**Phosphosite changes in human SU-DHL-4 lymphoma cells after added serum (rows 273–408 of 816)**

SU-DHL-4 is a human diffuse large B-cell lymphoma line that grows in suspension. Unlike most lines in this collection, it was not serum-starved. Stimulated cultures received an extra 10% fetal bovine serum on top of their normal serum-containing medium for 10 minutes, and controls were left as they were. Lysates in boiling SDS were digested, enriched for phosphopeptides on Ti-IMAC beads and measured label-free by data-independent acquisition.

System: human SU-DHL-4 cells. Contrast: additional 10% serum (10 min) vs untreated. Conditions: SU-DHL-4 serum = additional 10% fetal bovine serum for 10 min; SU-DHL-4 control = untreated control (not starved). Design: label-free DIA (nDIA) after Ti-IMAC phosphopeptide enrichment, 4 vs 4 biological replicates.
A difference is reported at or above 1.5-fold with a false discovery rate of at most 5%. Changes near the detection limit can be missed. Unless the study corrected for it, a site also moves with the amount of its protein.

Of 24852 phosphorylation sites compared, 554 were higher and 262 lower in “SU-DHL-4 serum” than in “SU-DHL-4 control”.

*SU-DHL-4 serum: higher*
Plectin (PLEC Y396) [Q15149]: 16-fold, 4/4 agree, q=0.04; Cysteine and histidine-rich domain-containing protein 1 (CHORDC1 T204) [Q9UHD1]: 16-fold, 4/4 agree, q=0.04; Nucleolar protein 56 (NOP56 T468) [O00567]: 16-fold, 4/4 agree, q=0.02; 5'-AMP-activated protein kinase catalytic subunit alpha-1 (PRKAA1 S356) [Q13131]: 16-fold, 4/4 agree, q=0.03; Mitogen-activated protein kinase kinase kinase kinase 2 (MAP4K2 S385) [Q12851]: 15-fold, 4/4 agree, q=0.005; Ribosomal L1 domain-containing protein 1 (RSL1D1 S325) [O76021]: 15-fold, 4/4 agree, q=0.01; G-protein-signaling modulator 1 (GPSM1 S545) [Q86YR5]: 15-fold, 4/4 agree, q=0.02; L-lactate dehydrogenase B chain (LDHB T18) [P07195]: 15-fold, 4/4 agree, q=0.03; Inositol-trisphosphate 3-kinase C (ITPKC S190) [Q96DU7]: 15-fold, 4/4 agree, q=0.04; Neuroblast differentiation-associated protein AHNAK (AHNAK S2708) [Q09666]: 15-fold, 4/4 agree, q=0.02; Peroxiredoxin-2 (PRDX2 S180) [P32119]: 14-fold, 4/4 agree, q=0.005; Regulator of chromosome condensation (RCC1 T103) [P18754]: 14-fold, 4/4 agree, q=0.01; TANK-binding kinase 1-binding protein 1 (TBKBP1 S534) [A7MCY6]: 14-fold, 4/4 agree, q=0.01.
Protein YIPF6 (YIPF6 S29) [Q96EC8]: 14-fold, 4/4 agree, q=0.003; Casein kinase I isoform epsilon (CSNK1E S405) [P49674]: 14-fold, 4/4 agree, q=0.03; Nucleolar protein 56 (NOP56 S563) [O00567]: 14-fold, 4/4 agree, q=0.04; Epidermal growth factor receptor substrate 15 (EPS15 T683) [P42566]: 14-fold, 4/4 agree, q=0.03; Band 4.1-like protein 2 (EPB41L2 Y404) [O43491]: 14-fold, 4/4 agree, q=0.02; Syntaxin-7 (STX7 S205) [O15400]: 14-fold, 4/4 agree, q=0.03; Tyrosine-protein kinase Lck (LCK S42) [P06239]: 14-fold, 4/4 agree, q=0.02; Eukaryotic translation initiation factor 5A-1 (EIF5A S44) [P63241]: 13-fold, 4/4 agree, q=0.02; Roundabout homolog 1 (ROBO1 S1435) [Q9Y6N7]: 13-fold, 4/4 agree, q=0.002; Zinc finger C3HC-type protein 1 (ZC3HC1 S303) [Q86WB0]: 13-fold, 4/4 agree, q=0.004; Exocyst complex component 1 (EXOC1 S501) [Q9NV70]: 12-fold, 4/4 agree, q=0.002; Septin-2 (SEPTIN2 S218) [Q15019]: 12-fold, 4/4 agree, q=0.04; Histone-lysine N-methyltransferase 2C (KMT2C S89) [Q8NEZ4]: 12-fold, 4/4 agree, q=0.01.
AF4/FMR2 family member 2 (AFF2 S639) [P51816]: 12-fold, 4/4 agree, q=0.01; PABIR family member 2 (PABIR2 T112) [Q7Z309]: 12-fold, 4/4 agree, q=0.009; Zinc finger C3H1 domain-containing protein (ZFC3H1 T1333) [O60293]: 11-fold, 4/4 agree, q=0.02; PPP2R1A-PPP2R2A-interacting phosphatase regulator 1 (PABIR1 S167) [Q96E09]: 11-fold, 4/4 agree, q=0.04; ATPase family AAA domain-containing protein 5 (ATAD5 S602) [Q96QE3]: 11-fold, 4/4 agree, q=0.004; Small ribosomal subunit protein eS19 (RPS19 T36) [P39019]: 11-fold, 4/4 agree, q=0.02; Nipped-B-like protein (NIPBL T592) [Q6KC79]: 11-fold, 4/4 agree, q=0.002; Spermatid perinuclear RNA-binding protein (STRBP S465) [Q96SI9]: 11-fold, 4/4 agree, q=0.04; Chromobox protein homolog 6 (CBX6 S107) [O95503]: 10-fold, 4/4 agree, q=0.02; Meiosis regulator and mRNA stability factor 1 (MARF1 S946) [Q9Y4F3]: 10-fold, 4/4 agree, q=0.04; Myb-related protein B (MYBL2 S241) [P10244]: 10-fold, 4/4 agree, q=0.02; Zinc finger protein 407 (ZNF407 S994) [Q9C0G0]: 10-fold, 4/4 agree, q=0.04; Mediator of RNA polymerase II transcription subunit 13 (MED13 S749) [Q9UHV7]: 10-fold, 4/4 agree, q=0.04.
Ubiquitin carboxyl-terminal hydrolase 37 (USP37 S650) [Q86T82]: 9.9-fold, 4/4 agree, q=0.04; PHD finger protein 10 (PHF10 S327) [Q8WUB8]: 9.9-fold, 4/4 agree, q=0.003; Activating transcription factor 7-interacting protein 1 (ATF7IP S57) [Q6VMQ6]: 9.9-fold, 4/4 agree, q=0.02; Sphingomyelin phosphodiesterase 4 (SMPD4 S281) [Q9NXE4]: 9.8-fold, 4/4 agree, q=0.04; Serine/threonine-protein kinase Nek9 (NEK9 T795) [Q8TD19]: 9.8-fold, 4/4 agree, q=0.05; Nuclear factor of activated T-cells, cytoplasmic 1 (NFATC1 T284) [O95644]: 9.6-fold, 4/4 agree, q=0.04; Large neutral amino acids transporter small subunit 3 (SLC43A1 S285) [O75387]: 9.3-fold, 4/4 agree, q=0.01; Serine/threonine-protein kinase RIO1 (RIOK1 S22) [Q9BRS2]: 9.3-fold, 4/4 agree, q=0.05; Eukaryotic translation initiation factor 2 subunit 2 (EIF2S2 T31) [P20042]: 9.2-fold, 4/4 agree, q=0.04; Cyclin-dependent kinase 16 (CDK16 S78) [Q00536]: 9.1-fold, 4/4 agree, q=0.02; General transcription factor 3C polypeptide 1 (GTF3C1 S1868) [Q12789]: 9-fold, 4/4 agree, q=0.05; Inactive tyrosine-protein kinase PRAG1 (PRAG1 S867) [Q86YV5]: 9-fold, 4/4 agree, q=0.03; Transcription intermediary factor 1-beta (TRIM28 S437) [Q13263]: 9-fold, 4/4 agree, q=0.02.
Sortilin (SORT1 S793) [Q99523]: 8.8-fold, 4/4 agree, q=0.03; Cyclin-dependent kinase 17 (CDK17 S105) [Q00537]: 8.6-fold, 4/4 agree, q=0.03; Nesprin-2 (SYNE2 S6361) [Q8WXH0]: 8.5-fold, 4/4 agree, q=0.04; A-kinase anchor protein 8-like (AKAP8L S552) [Q9ULX6]: 8.5-fold, 4/4 agree, q=0.03; Transmembrane protein 184C (TMEM184C S422) [Q9NVA4]: 8.4-fold, 4/4 agree, q=0.02; Unconventional myosin-IXb (MYO9B S1356) [Q13459]: 8.4-fold, 4/4 agree, q=0.02; Zinc finger MYM-type protein 3 (ZMYM3 S172) [Q14202]: 8.4-fold, 4/4 agree, q=0.04; RB1-inducible coiled-coil protein 1 (RB1CC1 S222) [Q8TDY2]: 8.1-fold, 4/4 agree, q=0.03; Glutamate-rich protein 1 (ERICH1 S238) [Q86X53]: 8-fold, 4/4 agree, q=0.02; Protein SCAF11 (SCAF11 S569) [Q99590]: 8-fold, 4/4 agree, q=0.004; Pre-mRNA-processing factor 17 (CDC40 Y12) [O60508]: 8-fold, 4/4 agree, q=0.004; Alpha-enolase (ENO1 T308) [P06733]: 7.9-fold, 4/4 agree, q=0.005; Nucleolar pre-ribosomal-associated protein 1 (URB1 S1097) [O60287]: 7.9-fold, 4/4 agree, q=0.02.
Phosphatidylinositol 3-kinase catalytic subunit type 3 (PIK3C3 S164) [Q8NEB9]: 7.8-fold, 4/4 agree, q=0.006; Serine/threonine-protein kinase MARK2 (MARK2 S365) [Q7KZI7]: 7.8-fold, 4/4 agree, q=0.03; DENN domain-containing protein 3 (DENND3 S502) [A2RUS2]: 7.8-fold, 4/4 agree, q=0.05.

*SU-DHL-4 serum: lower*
Baculoviral IAP repeat-containing protein 5 (BIRC5 S82) [O15392]: 8.1-fold, 4/4 agree, q=0.02; Nuclear receptor subfamily 2 group C member 1 (NR2C1 S264) [P13056]: 8-fold, 4/4 agree, q=0.04; G-protein-signaling modulator 1 (GPSM1 T548) [Q86YR5]: 7.8-fold, 4/4 agree, q=0.02; Serine/threonine-protein kinase tousled-like 2 (TLK2 S44) [Q86UE8]: 7.7-fold, 4/4 agree, q=0.006; Trifunctional purine biosynthetic protein adenosine-3 (GART S625) [P22102]: 7.5-fold, 4/4 agree, q=0.02; Sorting nexin-27 (SNX27 Y75) [Q96L92]: 7.5-fold, 4/4 agree, q=0.02; Phosphatidylinositol 4-phosphate 3-kinase C2 domain-containing subunit alpha (PIK3C2A S329) [O00443]: 7.4-fold, 4/4 agree, q=0.03; Complex I assembly factor ACAD9, mitochondrial (ACAD9 S185) [Q9H845]: 7.4-fold, 4/4 agree, q=0.04; Paladin (PALD1 S34) [Q9ULE6]: 7.2-fold, 4/4 agree, q=0.005; Coiled-coil domain-containing protein 25 (CCDC25 Y92) [Q86WR0]: 6.9-fold, 4/4 agree, q=0.01; Protein ELYS (AHCTF1 S1218) [Q8WYP5]: 6.8-fold, 4/4 agree, q=0.02; Proliferation marker protein Ki-67 (MKI67 T1261) [P46013]: 6.8-fold, 4/4 agree, q=0.03; Leucine-rich repeat and calponin homology domain-containing protein 4 (LRCH4 T157) [O75427]: 6.8-fold, 4/4 agree, q=0.04; DNA ligase 1 (LIG1 T97) [P18858]: 6.7-fold, 4/4 agree, q=0.04; Microtubule-associated protein 1S (MAP1S S643) [Q66K74]: 6.7-fold, 4/4 agree, q=0.04; CXXC-type zinc finger protein 1 (CXXC1 T227) [Q9P0U4]: 6.6-fold, 4/4 agree, q=0.02; TBC1 domain family member 4 (TBC1D4 S66) [O60343]: 6.5-fold, 4/4 agree, q=0.05; LIM domain and actin-binding protein 1 (LIMA1 S132) [Q9UHB6]: 6.4-fold, 4/4 agree, q=0.04; Poly(ADP-ribose) glycohydrolase (PARG S133) [Q86W56]: 6.3-fold, 4/4 agree, q=0.02; Protein phosphatase EYA3 (EYA3 S256) [Q99504]: 6.2-fold, 4/4 agree, q=0.02; General transcription factor IIF subunit 1 (GTF2F1 T445) [P35269]: 6.2-fold, 4/4 agree, q=0.002; Programmed cell death 6-interacting protein (PDCD6IP Y727) [Q8WUM4]: 6-fold, 4/4 agree, q=0.0003; Zinc finger SWIM domain-containing protein 8 (ZSWIM8 S53) [A7E2V4]: 5.3-fold, 4/4 agree, q=0.04; Inositol-trisphosphate 3-kinase B (ITPKB S447) [P27987]: 5.1-fold, 4/4 agree, q=0.005; Fructose-bisphosphate aldolase A (ALDOA S272) [P04075]: 5.1-fold, 4/4 agree, q=0.004; POU domain, class 2, transcription factor 1 (POU2F1 S269) [P14859]: 4.9-fold, 4/4 agree, q=0.04; Disintegrin and metalloproteinase domain-containing protein 9 (ADAM9 S758) [Q13443]: 4.9-fold, 4/4 agree, q=0.03; IQ calmodulin-binding motif-containing protein 1 (IQCB1 S20) [Q15051]: 4.9-fold, 4/4 agree, q=0.03; HAUS augmin-like complex subunit 6 (HAUS6 S906) [Q7Z4H7]: 4.9-fold, 4/4 agree, q=0.008; HAUS augmin-like complex subunit 6 (HAUS6 S908) [Q7Z4H7]: 4.9-fold, 4/4 agree, q=0.008.
Synaptotagmin-like protein 1 (SYTL1 S357) [Q8IYJ3]: 4.6-fold, 4/4 agree, q=0.02; Bromodomain-containing protein 8 (BRD8 S590) [Q9H0E9]: 4.6-fold, 4/4 agree, q=0.03; Protein ITPRID2 (ITPRID2 T442) [P28290]: 4.5-fold, 4/4 agree, q=0.04; Transcription factor E2F7 (E2F7 S95) [Q96AV8]: 4.5-fold, 4/4 agree, q=0.04; Actin, cytoplasmic 1 (ACTB T106) [P60709]: 4.2-fold, 4/4 agree, q=0.04; Vesicle-fusing ATPase (NSF S339) [P46459]: 4.2-fold, 4/4 agree, q=0.008; Paraspeckle component 1 (PSPC1 S473) [Q8WXF1]: 3.9-fold, 4/4 agree, q=0.04; Junction plakoglobin (JUP S665) [P14923]: 3.9-fold, 4/4 agree, q=0.02; Vinexin (SORBS3 S545) [O60504]: 3.8-fold, 4/4 agree, q=0.003; Large ribosomal subunit protein uL5 (RPL11 S29) [P62913]: 3.5-fold, 4/4 agree, q=0.05; Serine/arginine-rich splicing factor 2 (SRSF2 S221) [Q01130]: 3.5-fold, 4/4 agree, q=0.05; WD repeat-containing protein 90 (WDR90 S1046) [Q96KV7]: 3.4-fold, 4/4 agree, q=0.04; Ribosomal protein S6 kinase alpha-4 (RPS6KA4 S681) [O75676]: 3.4-fold, 4/4 agree, q=0.003; NHS-like protein 1 (NHSL1 S1089) [Q5SYE7]: 3.3-fold, 4/4 agree, q=0.04; Eukaryotic translation initiation factor 3 subunit A (EIF3A S225) [Q14152]: 3.3-fold, 4/4 agree, q=0.05; Delta(24)-sterol reductase (DHCR24 S101) [Q15392]: 3.2-fold, 4/4 agree, q=0.04; Proliferation marker protein Ki-67 (MKI67 T1991) [P46013]: 3.2-fold, 4/4 agree, q=0.01; Death-inducer obliterator 1 (DIDO1 T1469) [Q9BTC0]: 3.2-fold, 4/4 agree, q=0.01; Ral GTPase-activating protein subunit alpha-2 (RALGAPA2 S1367) [Q2PPJ7]: 3.1-fold, 4/4 agree, q=0.03; Ribosomal protein S6 kinase alpha-4 (RPS6KA4 T687) [O75676]: 3-fold, 4/4 agree, q=0.004; Multiple C2 and transmembrane domain-containing protein 2 (MCTP2 S134) [Q6DN12]: 3-fold, 4/4 agree, q=0.02; Kinesin-like protein KIF3A (KIF3A S687) [Q9Y496]: 3-fold, 4/4 agree, q=0.008; Phosphatidylinositol 3,4,5-trisphosphate 5-phosphatase 1 (INPP5D S294) [Q92835]: 3-fold, 4/4 agree, q=0.02; E3 ubiquitin-protein ligase NEDD4-like (NEDD4L S479) [Q96PU5]: 3-fold, 4/4 agree, q=0.02; Membrane-associated phosphatidylinositol transfer protein 1 (PITPNM1 S621) [O00562]: 2.9-fold, 4/4 agree, q=0.03; Arginine-glutamic acid dipeptide repeats protein (RERE T599) [Q9P2R6]: 2.9-fold, 4/4 agree, q=0.0003; Activating signal cointegrator 1 complex subunit 3 (ASCC3 T1426) [Q8N3C0]: 2.9-fold, 4/4 agree, q=0.02; Nuclear receptor corepressor 1 (NCOR1 T1670) [O75376]: 2.9-fold, 4/4 agree, q=0.04; Eukaryotic translation initiation factor 3 subunit B (EIF3B T537) [P55884]: 2.8-fold, 4/4 agree, q=0.04; Protein phosphatase Slingshot homolog 2 (SSH2 T870) [Q76I76]: 2.8-fold, 4/4 agree, q=0.002.
Uncharacterized protein KIAA0930 (KIAA0930 S304) [Q6ICG6]: 2.7-fold, 4/4 agree, q=0.02; Copper chaperone for superoxide dismutase (CCS S267) [O14618]: 2.7-fold, 4/4 agree, q=0.01; Girdin (CCDC88A T1535) [Q3V6T2]: 2.7-fold, 4/4 agree, q=0.03; ATPase family AAA domain-containing protein 5 (ATAD5 T590) [Q96QE3]: 2.6-fold, 4/4 agree, q=0.02; Eukaryotic translation initiation factor 2A (EIF2A T5) [Q9BY44]: 2.5-fold, 4/4 agree, q=0.04; AP2-associated protein kinase 1 (AAK1 T606) [Q2M2I8]: 2.5-fold, 4/4 agree, q=0.03; Ankyrin repeat domain-containing protein SOWAHD (SOWAHD S22) [A6NJG2]: 2.4-fold, 4/4 agree, q=0.03; Transcription factor SPT20 homolog (SUPT20H S524) [Q8NEM7]: 2.4-fold, 4/4 agree, q=0.006.